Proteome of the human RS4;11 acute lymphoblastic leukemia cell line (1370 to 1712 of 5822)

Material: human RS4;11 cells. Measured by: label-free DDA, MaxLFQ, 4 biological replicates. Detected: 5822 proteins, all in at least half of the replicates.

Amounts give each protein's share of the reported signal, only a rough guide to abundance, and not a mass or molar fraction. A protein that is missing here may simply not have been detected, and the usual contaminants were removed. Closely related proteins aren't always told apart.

- KIFC1 – Kinesin-like protein KIFC1 [Q9BW19]: 120 ppm
- SNX5 – Sorting nexin-5 [Q9Y5X3]: 120 ppm
- DICER1 – Endoribonuclease Dicer [Q9UPY3]: 120 ppm
- PGAM5 – Serine/threonine-protein phosphatase PGAM5, mitochondrial [Q96HS1]: 120 ppm
- RAB5C – Ras-related protein Rab-5C [P51148]: 120 ppm
- WDHD1 – WD repeat and HMG-box DNA-binding protein 1 [O75717]: 120 ppm
- PPP6R1 – Serine/threonine-protein phosphatase 6 regulatory subunit 1 [Q9UPN7]: 120 ppm
- NAXE – NAD(P)H-hydrate epimerase [Q8NCW5]: 120 ppm
- CARM1 – Histone-arginine methyltransferase CARM1 [Q86X55]: 120 ppm
- PAFAH1B2 – Platelet-activating factor acetylhydrolase IB subunit alpha2 [P68402]: 120 ppm
- DHCR24 – Delta(24)-sterol reductase [Q15392]: 120 ppm
- TBC1D5 – TBC1 domain family member 5 [Q92609]: 120 ppm
- SFXN1 – Sideroflexin-1 [Q9H9B4]: 120 ppm
- SRRM1 – Serine/arginine repetitive matrix protein 1 [Q8IYB3]: 120 ppm
- HEXB – Beta-hexosaminidase subunit beta [P07686]: 120 ppm
- HDGFL2 – Hepatoma-derived growth factor-related protein 2 [Q7Z4V5]: 120 ppm
- RSU1 – Ras suppressor protein 1 [Q15404]: 120 ppm
- MRPL46 – Large ribosomal subunit protein mL46 [Q9H2W6]: 120 ppm
- OGDH – 2-oxoglutarate dehydrogenase complex component E1 [Q02218]: 120 ppm
- SRP54 – Signal recognition particle subunit SRP54 [P61011]: 120 ppm
- PRPF3 – U4/U6 small nuclear ribonucleoprotein Prp3 [O43395]: 120 ppm
- IGF2BP2 – Insulin-like growth factor 2 mRNA-binding protein 2 [Q9Y6M1]: 120 ppm
- RAB6A – Ras-related protein Rab-6A [P20340]: 120 ppm
- MPP1 – 55 kDa erythrocyte membrane protein [Q00013]: 120 ppm
- RNASEH2B – Ribonuclease H2 subunit B [Q5TBB1]: 120 ppm
- PGRMC1 – Membrane-associated progesterone receptor component 1 [O00264]: 120 ppm
- NRDC – Nardilysin [O43847]: 120 ppm
- RTF1 – RNA polymerase-associated protein RTF1 homolog [Q92541]: 120 ppm
- NOC3L – Nucleolar complex protein 3 homolog [Q8WTT2]: 120 ppm
- DPF2 – Zinc finger protein ubi-d4 [Q92785]: 120 ppm
- RNASEH2A – Ribonuclease H2 subunit A [O75792]: 120 ppm
- PRRC2A – Protein PRRC2A [P48634]: 120 ppm
- TFG – Protein TFG [Q92734]: 120 ppm
- PFDN1 – Prefoldin subunit 1 [O60925]: 120 ppm
- BPNT1 – 3'(2'),5'-bisphosphate nucleotidase 1 [O95861]: 110 ppm
- GTSF1 – Gametocyte-specific factor 1 [Q8WW33]: 110 ppm
- CCDC124 – Coiled-coil domain-containing protein 124 [Q96CT7]: 110 ppm
- PIN1 – Peptidyl-prolyl cis-trans isomerase NIMA-interacting 1 [Q13526]: 110 ppm
- GOLGB1 – Golgin subfamily B member 1 [Q14789]: 110 ppm
- PIK3R1 – Phosphatidylinositol 3-kinase regulatory subunit alpha [P27986]: 110 ppm
- STK26 – Serine/threonine-protein kinase 26 [Q9P289]: 110 ppm
- ARF4 – ADP-ribosylation factor 4 [P18085]: 110 ppm
- GYS1 – Glycogen [starch] synthase, muscle [P13807]: 110 ppm
- PRPF31 – U4/U6 small nuclear ribonucleoprotein Prp31 [Q8WWY3]: 110 ppm
- JPT2 – Jupiter microtubule associated homolog 2 [Q9H910]: 110 ppm
- AP3D1 – AP-3 complex subunit delta-1 [O14617]: 110 ppm
- SEC24C – Protein transport protein Sec24C [P53992]: 110 ppm
- TUBG1/TUBG2 – Tubulin gamma-1 chain [P23258]: 110 ppm
- COX17 – Cytochrome c oxidase copper chaperone [Q14061]: 110 ppm
- STX7 – Syntaxin-7 [O15400]: 110 ppm
- LYPLA2 – Acyl-protein thioesterase 2 [O95372]: 110 ppm
- FNBP1 – Formin-binding protein 1 [Q96RU3]: 110 ppm
- GSDMD – Gasdermin-D [P57764]: 110 ppm
- RRS1 – Ribosome biogenesis regulatory protein homolog [Q15050]: 110 ppm
- M6PR – Cation-dependent mannose-6-phosphate receptor [P20645]: 110 ppm
- NCOR1 – Nuclear receptor corepressor 1 [O75376]: 110 ppm
- TBRG4 – FAST kinase domain-containing protein 4 [Q969Z0]: 110 ppm
- DSC2 – Desmocollin-2 [Q02487]: 110 ppm
- LGALS3BP – Galectin-3-binding protein [Q08380]: 110 ppm
- UBQLN4 – Ubiquilin-4 [Q9NRR5]: 110 ppm
- MGMT – Methylated-DNA--protein-cysteine methyltransferase [P16455]: 110 ppm
- ELP1 – Elongator complex protein 1 [O95163]: 110 ppm
- SLC1A4 – Neutral amino acid transporter A [P43007]: 110 ppm
- ARGLU1 – Arginine and glutamate-rich protein 1 [Q9NWB6]: 110 ppm
- ELMO1 – Engulfment and cell motility protein 1 [Q92556]: 110 ppm
- PARVG – Gamma-parvin [Q9HBI0]: 110 ppm
- MT-CO2 – Cytochrome c oxidase subunit 2 [P00403]: 110 ppm
- SEC16A – Protein transport protein Sec16A [O15027]: 110 ppm
- INF2 – Inverted formin-2 [Q27J81]: 110 ppm
- BTF3L4 – Transcription factor BTF3 homolog 4 [Q96K17]: 110 ppm
- MLEC – Malectin [Q14165]: 110 ppm
- UBASH3B – Ubiquitin-associated and SH3 domain-containing protein B [Q8TF42]: 110 ppm
- AP1G1 – AP-1 complex subunit gamma-1 [O43747]: 110 ppm
- WDR82 – WD repeat-containing protein 82 [Q6UXN9]: 110 ppm
- ZFR – Zinc finger RNA-binding protein [Q96KR1]: 110 ppm
- WDR74 – WD repeat-containing protein 74 [Q6RFH5]: 110 ppm
- PICALM – Phosphatidylinositol-binding clathrin assembly protein [Q13492]: 110 ppm
- RRP9 – U3 small nucleolar RNA-interacting protein 2 [O43818]: 110 ppm
- ALDH5A1 – Succinate-semialdehyde dehydrogenase, mitochondrial [P51649]: 110 ppm
- ARPC1A – Actin-related protein 2/3 complex subunit 1A [Q92747]: 110 ppm
- ARID2 – AT-rich interactive domain-containing protein 2 [Q68CP9]: 110 ppm
- SRPK1 – SRSF protein kinase 1 [Q96SB4]: 110 ppm
- CASP3 – Caspase-3 [P42574]: 110 ppm
- DDX47 – Probable ATP-dependent RNA helicase DDX47 [Q9H0S4]: 110 ppm
- GATAD2A – Transcriptional repressor p66-alpha [Q86YP4]: 110 ppm
- DPY30 – Protein dpy-30 homolog [Q9C005]: 110 ppm
- DYNLL1 – Dynein light chain 1, cytoplasmic [P63167]: 110 ppm
- HINT2 – Adenosine 5'-monophosphoramidase HINT2 [Q9BX68]: 110 ppm
- PTPRCAP – Protein tyrosine phosphatase receptor type C-associated protein [Q14761]: 110 ppm
- APMAP – Adipocyte plasma membrane-associated protein [Q9HDC9]: 110 ppm
- PRPSAP2 – Phosphoribosyl pyrophosphate synthase-associated protein 2 [O60256]: 110 ppm
- CRKL – Crk-like protein [P46109]: 110 ppm
- DDX54 – ATP-dependent RNA helicase DDX54 [Q8TDD1]: 110 ppm
- IK – Protein Red [Q13123]: 110 ppm
- AK3 – GTP:AMP phosphotransferase AK3, mitochondrial [Q9UIJ7]: 110 ppm
- CNN2 – Calponin-2 [Q99439]: 110 ppm
- CLASP1 – CLIP-associating protein 1 [Q7Z460]: 110 ppm
- STAT1 – Signal transducer and activator of transcription 1-alpha/beta [P42224]: 110 ppm
- CDK11B/CDK11A – Cyclin-dependent kinase 11B [P21127]: 110 ppm
- COMMD2 – COMM domain-containing protein 2 [Q86X83]: 110 ppm
- RAB3GAP2 – Rab3 GTPase-activating protein non-catalytic subunit [Q9H2M9]: 110 ppm
- GRSF1 – G-rich sequence factor 1 [Q12849]: 110 ppm
- GIGYF2 – GRB10-interacting GYF protein 2 [Q6Y7W6]: 110 ppm
- DDX27 – Probable ATP-dependent RNA helicase DDX27 [Q96GQ7]: 110 ppm
- FAF2 – FAS-associated factor 2 [Q96CS3]: 110 ppm
- OGFR – Opioid growth factor receptor [Q9NZT2]: 110 ppm
- PYGB – Glycogen phosphorylase, brain form [P11216]: 110 ppm
- SEC61A1 – Protein transport protein Sec61 subunit alpha isoform 1 [P61619]: 110 ppm
- PSMD9 – 26S proteasome non-ATPase regulatory subunit 9 [O00233]: 110 ppm
- USP24 – Ubiquitin carboxyl-terminal hydrolase 24 [Q9UPU5]: 110 ppm
- RRP1 – Ribosomal RNA processing protein 1 homolog A [P56182]: 110 ppm
- CD59 – CD59 glycoprotein [P13987]: 110 ppm
- RTTN – Rotatin [Q86VV8]: 110 ppm
- TUBA1A – Tubulin alpha-1A chain [Q71U36]: 110 ppm
- ABHD10 – Palmitoyl-protein thioesterase ABHD10, mitochondrial [Q9NUJ1]: 110 ppm
- COLGALT1 – Procollagen galactosyltransferase 1 [Q8NBJ5]: 110 ppm
- HSPA14 – Heat shock 70 kDa protein 14 [Q0VDF9]: 110 ppm
- PLAA – Phospholipase A-2-activating protein [Q9Y263]: 110 ppm
- WASF2 – Actin-binding protein WASF2 [Q9Y6W5]: 110 ppm
- EMC1 – ER membrane protein complex subunit 1 [Q8N766]: 110 ppm
- EXOC4 – Exocyst complex component 4 [Q96A65]: 110 ppm
- PLXNA1 – Plexin-A1 [Q9UIW2]: 110 ppm
- PWP1 – Periodic tryptophan protein 1 homolog [Q13610]: 110 ppm
- CUL4B – Cullin-4B [Q13620]: 110 ppm
- TEX10 – Testis-expressed protein 10 [Q9NXF1]: 110 ppm
- VAT1 – Synaptic vesicle membrane protein VAT-1 homolog [Q99536]: 110 ppm
- CD74 – HLA class II histocompatibility antigen gamma chain [P04233]: 100 ppm
- SLC25A13 – Electrogenic aspartate/glutamate antiporter SLC25A13, mitochondrial [Q9UJS0]: 100 ppm
- CSRP1 – Cysteine and glycine-rich protein 1 [P21291]: 100 ppm
- RUFY1 – RUN and FYVE domain-containing protein 1 [Q96T51]: 100 ppm
- KIF2A – Kinesin-like protein KIF2A [O00139]: 100 ppm
- RHOG – Rho-related GTP-binding protein RhoG [P84095]: 100 ppm
- EPS15 – Epidermal growth factor receptor substrate 15 [P42566]: 100 ppm
- SCPEP1 – Retinoid-inducible serine carboxypeptidase [Q9HB40]: 100 ppm
- NDUFA4 – Cytochrome c oxidase subunit NDUFA4 [O00483]: 100 ppm
- DEF6 – Differentially expressed in FDCP 6 homolog [Q9H4E7]: 100 ppm
- EMD – Emerin [P50402]: 100 ppm
- GMEB2 – Glucocorticoid modulatory element-binding protein 2 [Q9UKD1]: 100 ppm
- NKRF – NF-kappa-B-repressing factor [O15226]: 100 ppm
- PRKRA – Interferon-inducible double-stranded RNA-dependent protein kinase activator A [O75569]: 100 ppm
- DDRGK1 – DDRGK domain-containing protein 1 [Q96HY6]: 100 ppm
- DNAJB6 – DnaJ homolog subfamily B member 6 [O75190]: 100 ppm
- CDK12 – Cyclin-dependent kinase 12 [Q9NYV4]: 100 ppm
- PAPOLA – Poly(A) polymerase alpha [P51003]: 100 ppm
- PLRG1 – Pleiotropic regulator 1 [O43660]: 100 ppm
- EHD1 – EH domain-containing protein 1 [Q9H4M9]: 100 ppm
- MOGS – Mannosyl-oligosaccharide glucosidase [Q13724]: 100 ppm
- UFC1 – Ubiquitin-fold modifier-conjugating enzyme 1 [Q9Y3C8]: 100 ppm
- STK39 – STE20/SPS1-related proline-alanine-rich protein kinase [Q9UEW8]: 100 ppm
- ATP5IF1 – ATPase inhibitor, mitochondrial [Q9UII2]: 100 ppm
- UTRN – Utrophin [P46939]: 100 ppm
- CPSF1 – Cleavage and polyadenylation specificity factor subunit 1 [Q10570]: 100 ppm
- TXLNA – Alpha-taxilin [P40222]: 100 ppm
- MOB1A – MOB kinase activator 1A [Q9H8S9]: 100 ppm
- ZMYM3 – Zinc finger MYM-type protein 3 [Q14202]: 100 ppm
- SPTBN2 – Spectrin beta chain, non-erythrocytic 2 [O15020]: 100 ppm
- NFKB1 – Nuclear factor NF-kappa-B p105 subunit [P19838]: 100 ppm
- NOC2L – Nucleolar complex protein 2 homolog [Q9Y3T9]: 100 ppm
- PIK3CD – Phosphatidylinositol 4,5-bisphosphate 3-kinase catalytic subunit delta isoform [O00329]: 100 ppm
- HK1 – Hexokinase-1 [P19367]: 100 ppm
- PCYT2 – Ethanolamine-phosphate cytidylyltransferase [Q99447]: 100 ppm
- MAP1S – Microtubule-associated protein 1S [Q66K74]: 100 ppm
- PSPH – Phosphoserine phosphatase [P78330]: 100 ppm
- BIN1 – Myc box-dependent-interacting protein 1 [O00499]: 100 ppm
- THOC3 – THO complex subunit 3 [Q96J01]: 100 ppm
- GSTM1 – Glutathione S-transferase Mu 1 [P09488]: 100 ppm
- MIA3 – Transport and Golgi organization protein 1 homolog [Q5JRA6]: 100 ppm
- NUP85 – Nuclear pore complex protein Nup85 [Q9BW27]: 100 ppm
- TIA1 – Cytotoxic granule associated RNA binding protein TIA1 [P31483]: 100 ppm
- RFC3 – Replication factor C subunit 3 [P40938]: 100 ppm
- IKZF2 – Zinc finger protein Helios [Q9UKS7]: 100 ppm
- TIPRL – TIP41-like protein [O75663]: 100 ppm
- MTX1 – Metaxin-1 [Q13505]: 100 ppm
- ENSA – Alpha-endosulfine [O43768]: 100 ppm
- VPS26A – Vacuolar protein sorting-associated protein 26A [O75436]: 100 ppm
- ACTR1B – Beta-centractin [P42025]: 100 ppm
- CUL3 – Cullin-3 [Q13618]: 100 ppm
- SUCLA2 – Succinate--CoA ligase [ADP-forming] subunit beta, mitochondrial [Q9P2R7]: 100 ppm
- SNRPF – Small nuclear ribonucleoprotein F [P62306]: 100 ppm
- CNPY3 – Protein canopy homolog 3 [Q9BT09]: 100 ppm
- NT5C2 – Cytosolic purine 5'-nucleotidase [P49902]: 100 ppm
- NUP62 – Nuclear pore glycoprotein p62 [P37198]: 100 ppm
- CEP170 – Centrosomal protein of 170 kDa [Q5SW79]: 100 ppm
- STT3A – Dolichyl-diphosphooligosaccharide--protein glycosyltransferase subunit STT3A [P46977]: 100 ppm
- VPS52 – Vacuolar protein sorting-associated protein 52 homolog [Q8N1B4]: 100 ppm
- TOR1AIP1 – Torsin-1A-interacting protein 1 [Q5JTV8]: 100 ppm
- MOV10 – Helicase MOV-10 [Q9HCE1]: 99 ppm
- DDX50 – ATP-dependent RNA helicase DDX50 [Q9BQ39]: 99 ppm
- NUSAP1 – Nucleolar and spindle-associated protein 1 [Q9BXS6]: 99 ppm
- APPL1 – DCC-interacting protein 13-alpha [Q9UKG1]: 99 ppm
- DFFA – DNA fragmentation factor subunit alpha [O00273]: 99 ppm
- TBCE – Tubulin-specific chaperone E [Q15813]: 99 ppm
- CYFIP2 – Cytoplasmic FMR1-interacting protein 2 [Q96F07]: 99 ppm
- PSMB9 – Proteasome subunit beta type-9 [P28065]: 99 ppm
- PEPD – Xaa-Pro dipeptidase [P12955]: 99 ppm
- PAPSS1 – Bifunctional 3'-phosphoadenosine 5'-phosphosulfate synthase 1 [O43252]: 99 ppm
- DHX16 – Pre-mRNA-splicing factor ATP-dependent RNA helicase DHX16 [O60231]: 99 ppm
- CDK5RAP3 – CDK5 regulatory subunit-associated protein 3 [Q96JB5]: 99 ppm
- UBE2K – Ubiquitin-conjugating enzyme E2 K [P61086]: 99 ppm
- NSUN5 – 28S rRNA (cytosine-C(5))-methyltransferase [Q96P11]: 99 ppm
- EVL – Ena/VASP-like protein [Q9UI08]: 98 ppm
- SSR4 – Translocon-associated protein subunit delta [P51571]: 98 ppm
- REPS1 – RalBP1-associated Eps domain-containing protein 1 [Q96D71]: 98 ppm
- MAP2K2 – Dual specificity mitogen-activated protein kinase kinase 2 [P36507]: 98 ppm
- TRMT112 – Multifunctional methyltransferase subunit TRM112-like protein [Q9UI30]: 98 ppm
- FLOT2 – Flotillin-2 [Q14254]: 98 ppm
- HLA-B – HLA class I histocompatibility antigen, B alpha chain [P01889]: 98 ppm
- CTBP2 – C-terminal-binding protein 2 [P56545]: 98 ppm
- LIMS1 – LIM and senescent cell antigen-like-containing domain protein 1 [P48059]: 98 ppm
- CZIB – CXXC motif containing zinc binding protein [Q9NWV4]: 98 ppm
- TOMM5 – Mitochondrial import receptor subunit TOM5 homolog [Q8N4H5]: 98 ppm
- WDR36 – WD repeat-containing protein 36 [Q8NI36]: 98 ppm
- NDE1 – Nuclear distribution protein nudE homolog 1 [Q9NXR1]: 98 ppm
- SEC23A – Protein transport protein Sec23A [Q15436]: 98 ppm
- ACO1 – Cytoplasmic aconitate hydratase [P21399]: 98 ppm
- SEC63 – Translocation protein SEC63 homolog [Q9UGP8]: 97 ppm
- NDUFS2 – NADH dehydrogenase [ubiquinone] iron-sulfur protein 2, mitochondrial [O75306]: 97 ppm
- SCAF8 – SR-related and CTD-associated factor 8 [Q9UPN6]: 97 ppm
- CSNK2A2 – Casein kinase II subunit alpha' [P19784]: 97 ppm
- WAS – Actin nucleation-promoting factor WAS [P42768]: 97 ppm
- FGD3 – FYVE, RhoGEF and PH domain-containing protein 3 [Q5JSP0]: 97 ppm
- TTC1 – Tetratricopeptide repeat protein 1 [Q99614]: 97 ppm
- PDCD4 – Programmed cell death protein 4 [Q53EL6]: 96 ppm
- RPS10 – Small ribosomal subunit protein eS10 [P46783]: 96 ppm
- LAMP2 – Lysosome-associated membrane glycoprotein 2 [P13473]: 96 ppm
- LRRFIP2 – Leucine-rich repeat flightless-interacting protein 2 [Q9Y608]: 96 ppm
- PAN3 – PAN2-PAN3 deadenylation complex subunit PAN3 [Q58A45]: 96 ppm
- EIF2B1 – Translation initiation factor eIF2B subunit alpha [Q14232]: 96 ppm
- NOSIP – Nitric oxide synthase-interacting protein [Q9Y314]: 96 ppm
- PPM1F – Protein phosphatase 1F [P49593]: 96 ppm
- CCDC6 – Coiled-coil domain-containing protein 6 [Q16204]: 96 ppm
- RBM26 – RNA-binding protein 26 [Q5T8P6]: 96 ppm
- NEMF – Ribosome quality control complex subunit NEMF [O60524]: 96 ppm
- CTCF – Transcriptional repressor CTCF [P49711]: 96 ppm
- UBE3A – Ubiquitin-protein ligase E3A [Q05086]: 96 ppm
- HBS1L – HBS1-like protein [Q9Y450]: 96 ppm
- NIT2 – Omega-amidase NIT2 [Q9NQR4]: 95 ppm
- ARFGAP2 – ADP-ribosylation factor GTPase-activating protein 2 [Q8N6H7]: 95 ppm
- RUNX1 – Runt-related transcription factor 1 [Q01196]: 95 ppm
- PAIP1 – Polyadenylate-binding protein-interacting protein 1 [Q9H074]: 95 ppm
- ARL6IP5 – PRA1 family protein 3 [O75915]: 95 ppm
- TMED9 – Transmembrane emp24 domain-containing protein 9 [Q9BVK6]: 95 ppm
- LETM1 – Mitochondrial proton/calcium exchanger protein [O95202]: 95 ppm
- MRPL37 – Large ribosomal subunit protein mL37 [Q9BZE1]: 95 ppm
- CD44 – CD44 antigen [P16070]: 95 ppm
- NR3C1 – Glucocorticoid receptor [P04150]: 95 ppm
- SF3B4 – Splicing factor 3B subunit 4 [Q15427]: 95 ppm
- DCXR – L-xylulose reductase [Q7Z4W1]: 95 ppm
- PLIN2 – Perilipin-2 [Q99541]: 94 ppm
- OSBPL8 – Oxysterol-binding protein-related protein 8 [Q9BZF1]: 94 ppm
- GSTK1 – Glutathione S-transferase kappa 1 [Q9Y2Q3]: 94 ppm
- RBM17 – Splicing factor 45 [Q96I25]: 94 ppm
- ROCK2 – Rho-associated protein kinase 2 [O75116]: 94 ppm
- PLXNB2 – Plexin-B2 [O15031]: 94 ppm
- WDR77 – Methylosome protein WDR77 [Q9BQA1]: 93 ppm
- ZC3H11A – Zinc finger CCCH domain-containing protein 11A [O75152]: 93 ppm
- CPT2 – Carnitine O-palmitoyltransferase 2, mitochondrial [P23786]: 93 ppm
- MPST – 3-mercaptopyruvate sulfurtransferase [P25325]: 93 ppm
- PSMD14 – 26S proteasome non-ATPase regulatory subunit 14 [O00487]: 93 ppm
- NIFK – MKI67 FHA domain-interacting nucleolar phosphoprotein [Q9BYG3]: 93 ppm
- PTRHD1 – Putative peptidyl-tRNA hydrolase PTRHD1 [Q6GMV3]: 93 ppm
- DENR – Density-regulated protein [O43583]: 92 ppm
- PUS1 – Pseudouridylate synthase 1 homolog [Q9Y606]: 92 ppm
- TST – Thiosulfate sulfurtransferase [Q16762]: 92 ppm
- UCK2 – Uridine-cytidine kinase 2 [Q9BZX2]: 92 ppm
- MAP1A – Microtubule-associated protein 1A [P78559]: 92 ppm
- DCK – Deoxycytidine kinase [P27707]: 92 ppm
- C9orf78 – Splicing factor C9orf78 [Q9NZ63]: 92 ppm
- SDHB – Succinate dehydrogenase [ubiquinone] iron-sulfur subunit, mitochondrial [P21912]: 92 ppm
- ARPC5L – Actin-related protein 2/3 complex subunit 5-like protein [Q9BPX5]: 92 ppm
- TERF2IP – Telomeric repeat-binding factor 2-interacting protein 1 [Q9NYB0]: 91 ppm
- PTBP3 – Polypyrimidine tract-binding protein 3 [O95758]: 91 ppm
- POLRMT – DNA-directed RNA polymerase, mitochondrial [O00411]: 91 ppm
- TXNDC12 – Thioredoxin domain-containing protein 12 [O95881]: 91 ppm
- ILK – Scaffold protein ILK [Q13418]: 91 ppm
- NARS2 – Asparaginyl-tRNA synthetase [Q96I59]: 91 ppm
- PIK3CG – Phosphatidylinositol 4,5-bisphosphate 3-kinase catalytic subunit gamma isoform [P48736]: 91 ppm
- RNF114 – E3 ubiquitin-protein ligase RNF114 [Q9Y508]: 91 ppm
- GNB4 – Guanine nucleotide-binding protein subunit beta-4 [Q9HAV0]: 90 ppm
- NDUFA9 – NADH dehydrogenase [ubiquinone] 1 alpha subcomplex subunit 9, mitochondrial [Q16795]: 90 ppm
- GNB2 – Guanine nucleotide-binding protein G(I)/G(S)/G(T) subunit beta-2 [P62879]: 90 ppm
- MCTS1 – Malignant T-cell-amplified sequence 1 [Q9ULC4]: 90 ppm
- WDFY4 – WD repeat- and FYVE domain-containing protein 4 [Q6ZS81]: 90 ppm
- RPL38 – Large ribosomal subunit protein eL38 [P63173]: 90 ppm
- SMARCA2 – SWI/SNF-related matrix-associated actin-dependent regulator of chromatin subfamily A member 2 [P51531]: 90 ppm
- PPP3CA – Protein phosphatase 3 catalytic subunit alpha [Q08209]: 90 ppm
- RPAP3 – RNA polymerase II-associated protein 3 [Q9H6T3]: 90 ppm
- FLOT1 – Flotillin-1 [O75955]: 90 ppm
- CPT1A – Carnitine O-palmitoyltransferase 1, liver isoform [P50416]: 90 ppm
- LAT2 – Linker for activation of T-cells family member 2 [Q9GZY6]: 90 ppm
- GATAD2B – Transcriptional repressor p66-beta [Q8WXI9]: 90 ppm
- HDHD2 – Haloacid dehalogenase-like hydrolase domain-containing protein 2 [Q9H0R4]: 90 ppm
- POLDIP3 – Polymerase delta-interacting protein 3 [Q9BY77]: 89 ppm
- SCYL1 – N-terminal kinase-like protein [Q96KG9]: 89 ppm
- NXF1 – Nuclear RNA export factor 1 [Q9UBU9]: 89 ppm
- RBM15 – RNA-binding protein 15 [Q96T37]: 89 ppm
- TSR1 – Pre-rRNA-processing protein TSR1 homolog [Q2NL82]: 89 ppm
- SPG7 – Mitochondrial inner membrane m-AAA protease component paraplegin [Q9UQ90]: 89 ppm
- LRBA – Lipopolysaccharide-responsive and beige-like anchor protein [P50851]: 89 ppm
- TK1 – Thymidine kinase [K7ERV3]: 89 ppm
- LIG3 – DNA ligase 3 [P49916]: 89 ppm
- MZB1 – Marginal zone B- and B1-cell-specific protein [Q8WU39]: 89 ppm
- FMNL1 – Formin-like protein 1 [O95466]: 88 ppm
- CUTA – Protein CutA [O60888]: 88 ppm
- SLK – STE20-like serine/threonine-protein kinase [Q9H2G2]: 88 ppm
- CAST – Calpastatin [P20810]: 88 ppm
- SERF2 – Small EDRK-rich factor 2 [P84101]: 88 ppm
- COPS4 – COP9 signalosome complex subunit 4 [Q9BT78]: 88 ppm
- IDH3B – Isocitrate dehydrogenase [NAD] subunit beta, mitochondrial [O43837]: 88 ppm
- PTCD3 – Small ribosomal subunit protein mS39 [Q96EY7]: 88 ppm
- URB1 – Nucleolar pre-ribosomal-associated protein 1 [O60287]: 88 ppm
- CD9 – CD9 antigen [P21926]: 88 ppm
- NUP54 – Nucleoporin p54 [Q7Z3B4]: 88 ppm
- LAS1L – Ribosomal biogenesis protein LAS1L [Q9Y4W2]: 88 ppm
- EEF1E1 – Eukaryotic translation elongation factor 1 epsilon-1 [O43324]: 88 ppm
- RPRD1A – Regulation of nuclear pre-mRNA domain-containing protein 1A [Q96P16]: 87 ppm
- PPP2R1B – Serine/threonine-protein phosphatase 2A 65 kDa regulatory subunit A beta isoform [P30154]: 87 ppm
- EML4 – Echinoderm microtubule-associated protein-like 4 [Q9HC35]: 87 ppm
- PCBD1 – Pterin-4-alpha-carbinolamine dehydratase [P61457]: 87 ppm
- RPRD2 – Regulation of nuclear pre-mRNA domain-containing protein 2 [Q5VT52]: 87 ppm
- UQCRQ – Cytochrome b-c1 complex subunit 8 [O14949]: 87 ppm
- BYSL – Bystin [Q13895]: 87 ppm
- ITGA4 – Integrin alpha-4 [P13612]: 87 ppm
- SH3KBP1 – SH3 domain-containing kinase-binding protein 1 [Q96B97]: 87 ppm
- LYAR – Cell growth-regulating nucleolar protein [Q9NX58]: 87 ppm
- PSMB10 – Proteasome subunit beta type-10 [P40306]: 87 ppm
- LSM14A – Protein LSM14 homolog A [Q8ND56]: 87 ppm
- UBE2O – (E3-independent) E2 ubiquitin-conjugating enzyme [Q9C0C9]: 87 ppm
- SRPRB – Signal recognition particle receptor subunit beta [Q9Y5M8]: 87 ppm
- TTI1 – TELO2-interacting protein 1 homolog [O43156]: 87 ppm
- KIF4A – Chromosome-associated kinesin KIF4A [O95239]: 87 ppm
- MYCBP – c-Myc-binding protein [Q99417]: 87 ppm
- FADS2 – Acyl-CoA 6-desaturase [O95864]: 87 ppm
- SH3GLB2 – Endophilin-B2 [Q9NR46]: 86 ppm
- ALDH6A1 – Methylmalonate-semialdehyde/malonate-semialdehyde dehydrogenase [acylating], mitochondrial [Q02252]: 86 ppm
- HMOX2 – Heme oxygenase 2 [P30519]: 86 ppm
- PWP2 – Periodic tryptophan protein 2 homolog [Q15269]: 86 ppm
- EDC3 – Enhancer of mRNA-decapping protein 3 [Q96F86]: 86 ppm
- EPS15L1 – Epidermal growth factor receptor substrate 15-like 1 [Q9UBC2]: 86 ppm
- GABPA – GA-binding protein alpha chain [Q06546]: 86 ppm
- UFM1 – Ubiquitin-fold modifier 1 [P61960]: 86 ppm
- MT2A/MT1G – Metallothionein-2 [P02795]: 86 ppm
- MAD1L1 – Mitotic spindle assembly checkpoint protein MAD1 [Q9Y6D9]: 86 ppm